== Sus scrofa XP_003355118.1 mitochondrial pyruvate carrier 2 ==

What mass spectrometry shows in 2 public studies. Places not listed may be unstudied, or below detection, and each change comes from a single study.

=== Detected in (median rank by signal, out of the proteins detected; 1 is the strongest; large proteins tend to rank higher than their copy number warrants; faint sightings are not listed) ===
- heart: #570 of 1300 (2 studies, 510 to 630)
- skeletal muscle: #710 of 1400 (1 study)
- skeletal muscle (upper arm): #900 of 1600 (1 study)
- skeletal muscle (thigh): #980 of 1700 (1 study)